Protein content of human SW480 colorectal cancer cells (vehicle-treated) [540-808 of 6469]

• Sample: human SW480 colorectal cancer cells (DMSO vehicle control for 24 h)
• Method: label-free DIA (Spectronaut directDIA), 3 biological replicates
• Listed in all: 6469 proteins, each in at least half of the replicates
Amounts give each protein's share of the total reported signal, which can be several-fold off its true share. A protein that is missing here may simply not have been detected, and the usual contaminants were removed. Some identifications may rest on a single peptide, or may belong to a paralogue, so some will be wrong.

540. SAR1A, Small COPII coat GTPase SAR1A [0.032%]
541. EIF3K, Eukaryotic translation initiation factor 3 subunit K [0.031%]
542. EIF3D, Eukaryotic translation initiation factor 3 subunit D [0.031%]
543. EIF1AX, Eukaryotic translation initiation factor 1A, X-chromosomal [0.031%]
544. HARS2, Histidine--tRNA ligase, mitochondrial [0.031%]
545. SEPTIN7, Septin-7 [0.031%]
546. CAND1, Cullin-associated NEDD8-dissociated protein 1 [0.031%]
547. TXNDC5, Thioredoxin domain-containing protein 5 [0.031%]
548. LGALS3, Galectin-3 [0.031%]
549. KRAS, GTPase KRas [0.031%]
550. HADH, Hydroxyacyl-coenzyme A dehydrogenase, mitochondrial [0.031%]
551. STT3B, Dolichyl-diphosphooligosaccharide--protein glycosyltransferase subunit STT3B [0.031%]
552. RPS7, Small ribosomal subunit protein eS7 [0.031%]
553. ANXA11, Annexin A11 [0.031%]
554. EIF4B, Eukaryotic translation initiation factor 4B [0.031%]
555. COPS4, COP9 signalosome complex subunit 4 [0.031%]
556. SLC25A3, Solute carrier family 25 member 3 [0.031%]
557. COPG1, Coatomer subunit gamma-1 [0.031%]
558. DNM1L, Dynamin-1-like protein [0.031%]
559. MCM2, DNA replication licensing factor MCM2 [0.031%]
560. ALDOC, Fructose-bisphosphate aldolase C [0.031%]
561. STRAP, Serine-threonine kinase receptor-associated protein [0.03%]
562. MTHFD2, Bifunctional methylenetetrahydrofolate dehydrogenase/cyclohydrolase, mitochondrial [0.03%]
563. NDUFA4, Cytochrome c oxidase subunit NDUFA4 [0.03%]
564. MCM7, DNA replication licensing factor MCM7 [0.03%]
565. SSRP1, FACT complex subunit SSRP1 [0.03%]
566. NUP88, Nuclear pore complex protein Nup88 [0.03%]
567. PSMB7, Proteasome subunit beta type-7 [0.03%]
568. CALU, Calumenin [0.03%]
569. PSMD6, 26S proteasome non-ATPase regulatory subunit 6 [0.03%]
570. FABP3, Fatty acid-binding protein, heart [0.03%]
571. U2AF2, Splicing factor U2AF 65 kDa subunit [0.03%]
572. MCM5, DNA replication licensing factor MCM5 [0.03%]
573. EPRS1, Bifunctional glutamate/proline--tRNA ligase [0.03%]
574. STAU1, Double-stranded RNA-binding protein Staufen homolog 1 [0.03%]
575. FXR1, RNA-binding protein FXR1 [0.03%]
576. HPRT1, Hypoxanthine-guanine phosphoribosyltransferase [0.029%]
577. ARPC1B, Actin-related protein 2/3 complex subunit 1B [0.029%]
578. PPFIBP1, Liprin-beta-1 [0.029%]
579. RPL23A, 60S ribosomal protein L23a [0.029%]
580. DPP3, Dipeptidyl peptidase 3 [0.029%]
581. CBR1, Carbonyl reductase [NADPH] 1 [0.029%]
582. GOT1, Aspartate aminotransferase, cytoplasmic [0.029%]
583. LTA4H, Leukotriene A-4 hydrolase [0.029%]
584. RANGAP1, Ran GTPase-activating protein 1 [0.029%]
585. PSMG1, Proteasome assembly chaperone 1 [0.029%]
586. SYNE1, Nesprin-1 [0.029%, detected in 2 of 3]
587. TARDBP, TAR DNA-binding protein 43 [0.029%]
588. RBM14, RNA-binding protein 14 [0.029%]
589. PSMD7, 26S proteasome non-ATPase regulatory subunit 7 [0.029%]
590. CPSF6, Cleavage and polyadenylation specificity factor subunit 6 [0.029%]
591. TMEM109, Voltage-gated monoatomic cation channel TMEM109 [0.028%]
592. TUBB8, Tubulin beta-8 chain [0.028%, detected in 2 of 3]
593. PIN4, Peptidyl-prolyl cis-trans isomerase NIMA-interacting 4 [0.028%]
594. KRT19, Keratin, type I cytoskeletal 19 [0.028%]
595. MKI67, Proliferation marker protein Ki-67 [0.028%]
596. HDGF, Hepatoma-derived growth factor [0.028%]
597. VCL, Vinculin [0.028%]
598. OGT, UDP-N-acetylglucosamine--peptide N-acetylglucosaminyltransferase 110 kDa subunit [0.028%]
599. FUS, RNA-binding protein FUS [0.028%]
600. RRP12, RRP12-like protein [0.028%]
601. MAP4, Microtubule-associated protein [0.028%]
602. RPL31, Large ribosomal subunit protein eL31 [0.028%]
603. OGDH, 2-oxoglutarate dehydrogenase complex component E1 [0.028%]
604. ITGB6, Integrin beta-6 [0.028%]
605. XPO1, Exportin-1 [0.028%]
606. COPB2, Coatomer subunit beta' [0.028%]
607. STAT1, Signal transducer and activator of transcription 1-alpha/beta [0.028%]
608. SDHA, Succinate dehydrogenase [ubiquinone] flavoprotein subunit, mitochondrial [0.028%]
609. MCM3, DNA replication licensing factor MCM3 [0.028%]
610. DTYMK, Thymidylate kinase [0.028%]
611. UBE2K, Ubiquitin-conjugating enzyme E2 K [0.028%]
612. CARS1, Cysteine--tRNA ligase, cytoplasmic [0.028%]
613. RAB18, Ras-related protein Rab-18 [0.028%]
614. MYBBP1A, Myb-binding protein 1A [0.028%]
615. PKP2, Plakophilin-2 [0.027%]
616. BUB3, Mitotic checkpoint protein BUB3 [0.027%]
617. DDX46, Probable ATP-dependent RNA helicase DDX46 [0.027%]
618. PRPF6, Pre-mRNA-processing factor 6 [0.027%]
619. RYR1, Ryanodine receptor 1 [0.027%, detected in 2 of 3]
620. PPP2R2A, Serine/threonine-protein phosphatase 2A 55 kDa regulatory subunit B alpha isoform [0.027%]
621. EIF5B, Eukaryotic translation initiation factor 5B [0.027%]
622. PSMC6, 26S proteasome regulatory subunit 10B [0.027%]
623. PSMB5, Proteasome subunit beta type-5 [0.027%]
624. ARHGDIA, Rho GDP-dissociation inhibitor 1 [0.027%]
625. RPS17, Small ribosomal subunit protein eS17 [0.027%]
626. SRI, Sorcin [0.027%]
627. GPS1, COP9 signalosome complex subunit 1 [0.027%]
628. HEXB, Beta-hexosaminidase subunit beta [0.027%]
629. CKB, Creatine kinase B-type [0.027%]
630. NUP93, Nuclear pore complex protein Nup93 [0.027%]
631. NASP, Nuclear autoantigenic sperm protein [0.026%]
632. TUBA4A, Tubulin alpha-4A chain [0.026%]
633. SEC61B, Protein transport protein Sec61 subunit beta [0.026%]
634. EIF4H, Eukaryotic translation initiation factor 4H [0.026%]
635. PYGB, Glycogen phosphorylase, brain form [0.026%]
636. KHSRP, Far upstream element-binding protein 2 [0.026%]
637. NAMPT, Nicotinamide phosphoribosyltransferase [0.026%]
638. CTTN, Src substrate cortactin [0.026%]
639. RPL36, Large ribosomal subunit protein eL36 [0.026%]
640. SLIRP, SRA stem-loop-interacting RNA-binding protein, mitochondrial [0.026%]
641. FAU, 40S ribosomal protein S30 [0.026%]
642. PRDX3, Thioredoxin-dependent peroxide reductase, mitochondrial [0.026%]
643. APEX1, DNA repair nuclease/redox regulator APEX1 [0.026%]
644. DNMT1, DNA (cytosine-5)-methyltransferase 1 [0.026%]
645. UMPS, Uridine 5'-monophosphate synthase [0.026%]
646. CCAR2, Cell cycle and apoptosis regulator protein 2 [0.026%]
647. PFAS, Phosphoribosylformylglycinamidine synthase [0.026%]
648. GCN1, Stalled ribosome sensor GCN1 [0.026%]
649. ANXA7, Annexin A7 [0.026%]
650. SCRN1, Secernin-1 [0.026%]
651. USO1, General vesicular transport factor p115 [0.026%]
652. RAD23A, UV excision repair protein RAD23 homolog A [0.026%]
653. ACADVL, Very long-chain specific acyl-CoA dehydrogenase, mitochondrial [0.026%]
654. MSH2, DNA mismatch repair protein Msh2 [0.026%]
655. BCLAF1, Bcl-2-associated transcription factor 1 [0.026%]
656. TPR, Nucleoprotein TPR [0.026%]
657. VAPA, Vesicle-associated membrane protein-associated protein A [0.026%]
658. DNAJB1, DnaJ homolog subfamily B member 1 [0.025%]
659. CKAP4, Cytoskeleton-associated protein 4 [0.025%]
660. COX7C, Cytochrome c oxidase subunit 7C, mitochondrial [0.025%]
661. PPM1G, Protein phosphatase 1G [0.025%]
662. DDX27, Probable ATP-dependent RNA helicase DDX27 [0.025%]
663. MSH6, DNA mismatch repair protein Msh6 [0.025%]
664. FUBP3, Far upstream element-binding protein 3 [0.025%]
665. PSME3, Proteasome activator complex subunit 3 [0.025%]
666. RAB14, Ras-related protein Rab-14 [0.025%]
667. DNAJB11, DnaJ homolog subfamily B member 11 [0.025%]
668. DRG1, Developmentally-regulated GTP-binding protein 1 [0.025%]
669. TBCA, Tubulin-specific chaperone A [0.025%]
670. GRHPR, Glyoxylate reductase/hydroxypyruvate reductase [0.025%]
671. PLOD3, Multifunctional procollagen lysine hydroxylase and glycosyltransferase LH3 [0.025%]
672. CALM1/CALM2/CALM3, Calmodulin-1 [0.025%]
673. GFM1, Elongation factor G, mitochondrial [0.025%]
674. IGF2BP2, Insulin-like growth factor 2 mRNA-binding protein 2 [0.025%]
675. HDLBP, High density lipoprotein binding protein (Vigilin), isoform CRA_a [0.025%]
676. APEH, Acylamino-acid-releasing enzyme [0.025%]
677. ZNF334, Zinc finger protein 334 [0.025%]
678. VDAC3, Non-selective voltage-gated ion channel VDAC3 [0.025%]
679. TMED10, Transmembrane emp24 domain-containing protein 10 [0.025%]
680. SRM, Spermidine synthase [0.025%]
681. IDH3A, Isocitrate dehydrogenase [NAD] subunit alpha, mitochondrial [0.025%]
682. MARS1, Methionine--tRNA ligase, cytoplasmic [0.025%]
683. S100A13, Protein S100-A13 [0.024%]
684. GGH, Gamma-glutamyl hydrolase [0.024%]
685. EMG1, Ribosomal RNA small subunit methyltransferase NEP1 [0.024%]
686. AVEN, Cell death regulator Aven [0.024%]
687. FARSA, Phenylalanine--tRNA ligase alpha subunit [0.024%]
688. GNPDA1, Glucosamine-6-phosphate deaminase 1 [0.024%]
689. PDCD6, Programmed cell death protein 6 [0.024%]
690. ACAT1, Acetyl-CoA acetyltransferase, mitochondrial [0.024%]
691. U2AF1, Splicing factor U2AF 35 kDa subunit [0.024%]
692. PSPC1, Paraspeckle component 1 [0.024%]
693. GNL3, Guanine nucleotide-binding protein-like 3 [0.024%]
694. PTMS, Parathymosin [0.024%]
695. ARPC5, Actin-related protein 2/3 complex subunit 5 [0.024%]
696. FUBP1, Far upstream element-binding protein 1 [0.024%]
697. RAB43, Ras-related protein Rab-43 [0.024%]
698. ACADM, Medium-chain specific acyl-CoA dehydrogenase, mitochondrial [0.024%]
699. PSMB4, Proteasome subunit beta type-4 [0.024%]
700. SMC4, Structural maintenance of chromosomes protein 4 [0.024%]
701. HDAC2, Histone deacetylase 2 [0.024%]
702. PRDX5, Peroxiredoxin-5, mitochondrial [0.023%]
703. HMGA1, High mobility group protein HMG-I/HMG-Y [0.023%]
704. SBDS, Ribosome maturation protein SBDS [0.023%]
705. BZW2, eIF5-mimic protein 1 [0.023%]
706. RPL18A, Large ribosomal subunit protein eL20 [0.023%]
707. CDC42, Cell division control protein 42 homolog [0.023%]
708. TJP2, Tight junction protein 2 [0.023%]
709. ATAD3A, ATPase family AAA domain-containing protein 3A [0.023%]
710. ATP6V1B2, V-type proton ATPase subunit B, brain isoform [0.023%]
711. MCTS1, Malignant T-cell-amplified sequence 1 [0.023%]
712. NSF, Vesicle-fusing ATPase [0.023%]
713. EML4, Echinoderm microtubule-associated protein-like 4 [0.023%]
714. CHCHD3, MICOS complex subunit MIC19 [0.023%]
715. DSP, Desmoplakin [0.023%]
716. UBE2I, SUMO-conjugating enzyme UBC9 [0.023%]
717. ITGB4, Integrin beta-4 [0.023%]
718. CYB5B, Cytochrome b5 type B [0.023%]
719. FKBP1A, Peptidyl-prolyl cis-trans isomerase FKBP1A [0.023%]
720. H3-2, H3.2 histone (putative) [0.023%, detected in 2 of 3]
721. UPF1, Regulator of nonsense transcripts 1 [0.023%]
722. PCYOX1, Prenylcysteine oxidase 1 [0.023%]
723. SNRPGP15/SNRPG, Putative small nuclear ribonucleoprotein G-like protein 15 [0.022%]
724. SNX1, Sorting nexin-1 [0.022%]
725. AP2A2, AP-2 complex subunit alpha-2 [0.022%]
726. PGAM5, Serine/threonine-protein phosphatase PGAM5, mitochondrial [0.022%]
727. TMA7, Translation machinery-associated protein 7 [0.022%]
728. PSMB1, Proteasome subunit beta type-1 [0.022%]
729. NOP56, Nucleolar protein 56 [0.022%]
730. MYH11, Myosin-11 [0.022%]
731. UBE2L3, Ubiquitin-conjugating enzyme E2 L3 [0.022%]
732. TPD52L2, Tumor protein D54 [0.022%]
733. RBBP7, Histone-binding protein RBBP7 [0.022%]
734. NCBP1, Nuclear cap-binding protein subunit 1 [0.022%]
735. RBM12, RNA-binding protein 12 [0.022%]
736. SF3A3, Splicing factor 3A subunit 3 [0.022%]
737. YBX3, Y-box-binding protein 3 [0.022%]
738. SRRT, Serrate RNA effector molecule homolog [0.022%]
739. UBE2D2, Ubiquitin-conjugating enzyme E2 D2 [0.022%]
740. SMC3, Structural maintenance of chromosomes protein 3 [0.022%]
741. FARSB, Phenylalanine--tRNA ligase beta subunit [0.022%]
742. AIMP2, Aminoacyl tRNA synthase complex-interacting multifunctional protein 2 [0.022%]
743. RGPD8, RANBP2-like and GRIP domain-containing protein 8 [0.022%]
744. ZNF207, BUB3-interacting and GLEBS motif-containing protein ZNF207 [0.022%]
745. RAD23B, UV excision repair protein RAD23 homolog B [0.022%]
746. EMD, Emerin [0.022%]
747. ABRACL, Costars family protein ABRACL [0.022%]
748. SMC2, Structural maintenance of chromosomes protein 2 [0.022%]
749. RBM8A, RNA-binding protein 8A [0.022%]
750. NES, Nestin [0.022%]
751. PCYT1A, Choline-phosphate cytidylyltransferase A [0.022%]
752. AHCYL1, S-adenosylhomocysteine hydrolase-like protein 1 [0.022%]
753. SMC1A, Structural maintenance of chromosomes protein 1A [0.022%]
754. AK2, Adenylate kinase 2, mitochondrial [0.022%]
755. EGFR, Epidermal growth factor receptor [0.022%]
756. GNB1, Guanine nucleotide-binding protein G(I)/G(S)/G(T) subunit beta-1 [0.021%]
757. SAMHD1, Deoxynucleoside triphosphate triphosphohydrolase SAMHD1 [0.021%]
758. PAFAH1B1, Platelet-activating factor acetylhydrolase IB subunit beta [0.021%]
759. DDX23, Probable ATP-dependent RNA helicase DDX23 [0.021%]
760. SNRPB2, U2 small nuclear ribonucleoprotein B'' [0.021%]
761. SNU13, NHP2-like protein 1 [0.021%]
762. MRPL47, Large ribosomal subunit protein uL29m [0.021%]
763. LARP1, La-related protein 1 [0.021%]
764. SNRNP70, U1 small nuclear ribonucleoprotein 70 kDa [0.021%]
765. TES, Testin [0.021%]
766. AK1, Adenylate kinase isoenzyme 1 [0.021%]
767. CNDP2, Cytosolic non-specific dipeptidase [0.021%]
768. NCAPD2, Condensin complex subunit 1 [0.021%]
769. HSD17B4, Peroxisomal multifunctional enzyme type 2 [0.021%]
770. ATP1B3, Sodium/potassium-transporting ATPase subunit beta-3 [0.021%]
771. ALDH9A1, 4-trimethylaminobutyraldehyde dehydrogenase [0.021%]
772. PEX11B, Peroxisomal membrane protein 11B [0.021%]
773. STK26, Serine/threonine-protein kinase 26 [0.021%]
774. SUPT16H, FACT complex subunit SPT16 [0.021%]
775. RPS5, Small ribosomal subunit protein uS7 [0.021%]
776. NAA15, N-alpha-acetyltransferase 15, NatA auxiliary subunit [0.021%]
777. CHMP2A, Charged multivesicular body protein 2a [0.021%]
778. PYGL, Glycogen phosphorylase, liver form [0.021%]
779. CTPS1, CTP synthase 1 [0.021%]
780. COPB1, Coatomer subunit beta [0.021%]
781. RFC4, Replication factor C subunit 4 [0.021%]
782. DIAPH1, Protein diaphanous homolog 1 [0.021%]
783. ARPC5L, Actin-related protein 2/3 complex subunit 5-like protein [0.021%]
784. PBDC1, Protein PBDC1 [0.02%]
785. LETM1, Mitochondrial proton/calcium exchanger protein [0.02%]
786. SAFB, Scaffold attachment factor B1 [0.02%]
787. VPS26A, Vacuolar protein sorting-associated protein 26A [0.02%]
788. NDUFA13, NADH dehydrogenase [ubiquinone] 1 alpha subcomplex subunit 13 [0.02%]
789. IMPDH1, Inosine-5'-monophosphate dehydrogenase 1 [0.02%]
790. GFPT1, Glutamine--fructose-6-phosphate aminotransferase [isomerizing] 1 [0.02%]
791. AP2B1, AP-2 complex subunit beta [0.02%]
792. LAMP1, Lysosome-associated membrane glycoprotein 1 [0.02%]
793. RCC1, Regulator of chromosome condensation [0.02%]
794. TOMM22, Mitochondrial import receptor subunit TOM22 homolog [0.02%]
795. OXR1, Oxidation resistance protein 1 [0.02%]
796. STT3A, Dolichyl-diphosphooligosaccharide--protein glycosyltransferase subunit STT3A [0.02%]
797. DDX18, ATP-dependent RNA helicase DDX18 [0.02%]
798. XPO7, Exportin-7 [0.02%]
799. ACO2, Aconitate hydratase, mitochondrial [0.02%]
800. MYH10, Myosin-10 [0.02%]
801. CAPZA2, F-actin-capping protein subunit alpha-2 [0.02%]
802. ALYREF, THO complex subunit 4 [0.02%]
803. RPS27L, Ribosomal protein eS27-like [0.02%]
804. TMEM33, Transmembrane protein 33 [0.02%]
805. SUMO1, Small ubiquitin-related modifier 1 [0.02%]
806. H2AC21, Histone H2A type 2-B [0.02%, detected in 2 of 3]
807. CLTA, Clathrin light chain A [0.02%]
808. THRAP3, Thyroid hormone receptor-associated protein 3 [0.02%]